== ALG11, GDP-Man:Man(3)GlcNAc(2)-PP-Dol alpha-1,2-mannosyltransferase in Candida albicans ==

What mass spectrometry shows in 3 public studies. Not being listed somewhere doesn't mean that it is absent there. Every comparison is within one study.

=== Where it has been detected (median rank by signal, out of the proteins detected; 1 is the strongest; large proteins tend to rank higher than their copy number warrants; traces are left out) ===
  cultured cells [rank 2200 of 4300 (1 study)]
  bone marrow-derived macrophages (Mus musculus with Candida albicans) [rank 5700 of 9300 (1 study)]

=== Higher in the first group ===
  Candida albicans SC5314 cells; Lee medium vs YNB minimal medium: 2.6-fold (n=4)